CDS2 (CDP-diacylglycerol synthase (phosphatidate cytidylyltransferase) 2), Equus caballus

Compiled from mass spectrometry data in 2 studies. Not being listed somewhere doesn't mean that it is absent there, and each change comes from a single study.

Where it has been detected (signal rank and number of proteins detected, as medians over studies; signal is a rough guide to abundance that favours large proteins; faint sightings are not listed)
- deep digital flexor tendon: no. 1500 of 3900 (1 study)
- superficial digital flexor tendon: no. 2100 of 4600 (1 study)
- common digital extensor tendon: no. 2000 of 3800 (1 study)
- right atrium: no. 2800 of 4800 (1 study)
- left ventricle: no. 2700 of 4500 (1 study)
- right ventricle: no. 3100 of 4600 (1 study)
- left atrium: no. 3100 of 4500 (1 study)

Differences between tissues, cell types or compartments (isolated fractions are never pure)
- deep digital flexor tendon vs common digital extensor tendon, in Equus caballus: 1.6× higher (n=19)